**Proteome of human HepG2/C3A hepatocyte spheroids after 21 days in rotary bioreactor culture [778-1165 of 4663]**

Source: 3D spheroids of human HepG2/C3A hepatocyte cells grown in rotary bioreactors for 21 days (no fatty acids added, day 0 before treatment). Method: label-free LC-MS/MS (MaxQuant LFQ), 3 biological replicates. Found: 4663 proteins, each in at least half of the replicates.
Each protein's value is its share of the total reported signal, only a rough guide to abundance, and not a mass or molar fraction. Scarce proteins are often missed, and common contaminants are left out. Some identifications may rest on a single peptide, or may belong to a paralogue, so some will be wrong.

HUWE1: 0.021%; SRP68: 0.021%; EIF4G2: 0.021%; HMGA2: 0.021%; CAPZA2: 0.021%; SEC61A1: 0.021%; LARP1: 0.021%; COQ6: 0.021%; UQCRFS1: 0.021%; CYC1: 0.021%; NUCB1: 0.021%; CDC42: 0.021%; MRPL12: 0.021%.
CMPK1: 0.021%; CCAR2: 0.021%; ENO2: 0.021%; RBM39: 0.02%; MCM5: 0.02%; GLOD4: 0.02%; RPL31: 0.02%; SFXN1: 0.02%; PDHB: 0.02%; HSP90AB4P: 0.02%; NAPA: 0.02%; SMC3: 0.02%; SCP2: 0.02%.
DLD: 0.02%; HEATR1: 0.02%; ANP32B: 0.02%; KHDRBS1: 0.02%; PGLS: 0.02%; RCC2: 0.02%; PGRMC2: 0.02%; BAG2: 0.02%; SLC25A10: 0.02%; HNRNPUL2: 0.02%; DTYMK: 0.02%; ERLIN1: 0.02%; CBX5: 0.02%.
MOGS: 0.02%; GLDC: 0.02%; NME1: 0.02%; GNB1: 0.02%; ANXA11: 0.02%; SNX5: 0.02%; TXNL1: 0.02%; NIPSNAP1: 0.02%; RBM8A: 0.02%; SNRNP70: 0.02%; ABHD14B: 0.02%; HMGA1: 0.02%; PSMB3: 0.02%.
TTLL12: 0.02%; GLG1: 0.019%; SUCLG2: 0.019%; GORASP2: 0.019%; NMT1: 0.019%; PSMA2: 0.019%; COX7A2: 0.019%; NDUFAB1: 0.019%; FAH: 0.019%; TST: 0.019%; PSME3: 0.019%; DDX42: 0.019%; ERP44: 0.019%.
MRTO4: 0.019%; MCM2: 0.019%; GLO1: 0.019%; ITPA: 0.019%; SRSF3: 0.019%; SEC23IP: 0.019%; TTC38: 0.019%; ATP5F1D: 0.019%; SEC61B: 0.019%; A1CF: 0.019%; NDRG1: 0.019%; PAFAH1B3: 0.019%; PSME2: 0.019%.
EWSR1: 0.019%; TNPO1: 0.019%; MYL6: 0.019%; COASY: 0.019%; TXNDC17: 0.019%; HACD3: 0.019%; SEPTIN2: 0.019%; SLC38A2: 0.019%; FDXR: 0.018%; PAPSS1: 0.018%; PNP: 0.018%; RPL35: 0.018%; DNAJC3: 0.018%.
VAT1: 0.018%; TM9SF4: 0.018%; EIF5: 0.018%; ACP1: 0.018%; CTNNA1: 0.018%; PSMB4: 0.018%; MAVS: 0.018%; PNPO: 0.018%; CLTA: 0.018%; SAE1: 0.018%; MESD: 0.018%; HSD17B11: 0.018%; IGF2BP2: 0.018%.
GLS: 0.018%; FLOT1: 0.018%; TWF2: 0.018%; DDX6: 0.018%; MSH6: 0.018%; TPP2: 0.018%; PSMA4: 0.018%; PRXL2A: 0.018%; PNPT1: 0.018%; NSF: 0.018%; SNTB1: 0.018%; EMC1: 0.018%; CIAPIN1: 0.018%.
ADSL: 0.018%; SURF4: 0.018%; NSUN2: 0.018%; EIF3K: 0.018%; SRP72: 0.018%; PDXDC1: 0.018%; PCMT1: 0.017%; PABPC4: 0.017%; PAK2: 0.017%; SLC2A3: 0.017%; MYDGF: 0.017%; HSDL2: 0.017%; GTF2I: 0.017%.
ARHGAP18: 0.017%; TMED7: 0.017%; NDUFS3: 0.017%; MLEC: 0.017%; ASGR2: 0.017%; ESD: 0.017%; PON2: 0.017%; TRA2B: 0.017%; GAMT: 0.017%; CDC5L: 0.017%; BUB3: 0.017%; SRP9: 0.017%; DAD1: 0.017%.
DKC1: 0.017%; RPL34: 0.017%; SERPINB1: 0.017%; EBP: 0.017%; SMC1A: 0.017%; MSH2: 0.017%; HADH: 0.017%; NDUFS2: 0.017%; EIF3G: 0.017%; LUC7L2: 0.017%; ZMPSTE24: 0.017%; EIF4H: 0.017%; YWHAH: 0.017%.
RCN2: 0.017%; MAOB: 0.017%; CTPS1: 0.017%; HLA-A: 0.017%; ATP6V1B2: 0.017%; HDAC1: 0.017%; NUP155: 0.017%; SNRPB: 0.017%; SCD: 0.016%; TRIM25: 0.016%; GALM: 0.016%; HP1BP3: 0.016%; PSMB7: 0.016%.
FARSB: 0.016%; RAB2A: 0.016%; ABCB1: 0.016%; SON: 0.016%; GOLGB1: 0.016%; NAT10: 0.016%; ISOC1: 0.016%; IPO4: 0.016%; ATP2B1: 0.016%; SNRPA: 0.016%; SPR: 0.016%; RTRAF: 0.016%; AKR1B1: 0.016%.
PEG3: 0.016%; SRRM1: 0.016%; TCEA1: 0.016%; EEF1E1: 0.016%; RPL26: 0.016%; PRPF40A: 0.016%; UMPS: 0.016%; COPE: 0.016%; ACSL5: 0.016%; ACADM: 0.016%; ARHGAP1: 0.016%; PYGL: 0.016%; PABPN1: 0.016%.
RAB5C: 0.016%; AFG3L2: 0.016%; BAG6: 0.016%; SSBP1: 0.016%; RPL37A: 0.016%; SPATS2L: 0.016%; AP1G1: 0.016%; CTSB: 0.015%; ALDH5A1: 0.015%; AIMP2: 0.015%; HNRNPUL1: 0.015%; G3BP2: 0.015%; TARDBP: 0.015%.
ATP1B3: 0.015%; VAMP3: 0.015%; BAX: 0.015%; RABEP1: 0.015%; UQCRB: 0.015%; ARFGEF2: 0.015%; FTCD: 0.015%; UBE2K: 0.015%; JPT2: 0.015%; PREP: 0.015%; ASPH: 0.015%; RPRD1B: 0.015%; DYNC1I2: 0.015%.
SAR1B: 0.015%; GSS: 0.015%; SDF4: 0.015%; OGDH: 0.015%; DIAPH1: 0.015%; LMO7: 0.015%; SEC63: 0.015%; ECPAS: 0.015%; PPP2CA: 0.015%; GTPBP4: 0.015%; FUBP3: 0.015%; CPD: 0.015%; SLC7A5: 0.015%.
CPOX: 0.015%; VPS26A: 0.015%; AP2A2: 0.015%; HAT1: 0.015%; GATD3: 0.015%; ATP5MK: 0.015%; MTHFD1L: 0.015%; XPOT: 0.015%; PEPD: 0.015%; ADI1: 0.015%; CNP: 0.015%; TMT1A: 0.015%; BLVRA: 0.015%.
MYL6B: 0.015%; SNX2: 0.015%; SEC24D: 0.015%; NOP2: 0.015%; SLC39A14: 0.015%; ATXN10: 0.015%; PDCD5: 0.014%; RBM25: 0.014%; VAPB: 0.014%; PLS3: 0.014%; TXNDC12: 0.014%; GK: 0.014%; HIBADH: 0.014%.
MMS19: 0.014%; PACSIN2: 0.014%; QNG1: 0.014%; SNRPA1: 0.014%; CPPED1: 0.014%; SMARCC1: 0.014%; ATP5ME: 0.014%; LSS: 0.014%; TIMM44: 0.014%; CHMP4B: 0.014%; RNPS1: 0.014%; RAB5B: 0.014%; TXNRD1: 0.014%.
CPNE3: 0.014%; TECR: 0.014%; IKBIP: 0.014%; NSDHL: 0.014%; LAMP1: 0.014%; RAP1B: 0.014%; RRM1: 0.014%; MYH14: 0.014%; RRP12: 0.014%; APEH: 0.014%; PPID: 0.014%; HGD: 0.014%; AP2B1: 0.014%.
CDV3: 0.014%; SERPINB6: 0.014%; SAMM50: 0.014%; SNRPD1: 0.014%; DNAJA3: 0.014%; PAFAH1B2: 0.014%; TXLNA: 0.014%; OS9: 0.014%; CCDC43: 0.014%; SMU1: 0.014%; SUCLG1: 0.014%; CYCS: 0.014%; CCS: 0.013%.
AP1M1: 0.013%; TCERG1: 0.013%; MOV10: 0.013%; SEC23B: 0.013%; EHD1: 0.013%; LRPAP1: 0.013%; UBA6: 0.013%; PTK7: 0.013%; CD2AP: 0.013%; GCLC: 0.013%; PECR: 0.013%; LGALS3BP: 0.013%; TM9SF2: 0.013%.
SORD: 0.013%; DHCR7: 0.013%; PSPC1: 0.013%; NAMPT: 0.013%; SRPK1: 0.013%; PPP1R7: 0.013%; DCTPP1: 0.013%; IDH3A: 0.013%; PRMT5: 0.013%; DYNC1LI1: 0.013%; PMPCB: 0.013%; PSMB2: 0.013%; CLINT1: 0.013%.
NDUFA9: 0.013%; TWF1: 0.013%; DDT: 0.013%; RECQL: 0.013%; ADAR: 0.013%; ADSS2: 0.013%; EIF3H: 0.013%; THOP1: 0.013%; GLRX: 0.013%; DDX18: 0.013%; FLOT2: 0.013%; RAVER1: 0.013%; PTPN1: 0.013%.
ATOX1: 0.013%; PRPF6: 0.013%; SPCS2: 0.013%; GSN: 0.013%; ATP5MG: 0.013%; TMED5: 0.013%; SLC16A1: 0.013%; ARF5: 0.013%; CHCHD3: 0.013%; PITRM1: 0.013%; RRM2: 0.013%; AFDN: 0.013%; CALD1: 0.013%.
METAP2: 0.012%; NUP133: 0.012%; GRHPR: 0.012%; ADH6: 0.012%; ARID3A: 0.012%; PSMD14: 0.012%; CKB: 0.012%; COPS4: 0.012%; CUTA: 0.012%; SRSF10: 0.012%; PRKAR1A: 0.012%; PLIN2: 0.012%; SH3GL1: 0.012%.
ADRM1: 0.012%; ACTR2: 0.012%; CSRP1: 0.012%; RAD50: 0.012%; FSCN1: 0.012%; TSFM: 0.012%; UBE2O: 0.012%; PYM1: 0.012%; NUP98: 0.012%; PFDN2: 0.012%; EHHADH: 0.012%; RPL36: 0.012%; OSBP: 0.012%.
GALK1: 0.012%; MARCKSL1: 0.012%; MAN1A1: 0.012%; EMG1: 0.012%; IDH3B: 0.012%; UBE2I: 0.012%; MRPS22: 0.012%; SEC24A: 0.012%; MGST2: 0.012%; TUBG1: 0.012%; AP3D1: 0.012%.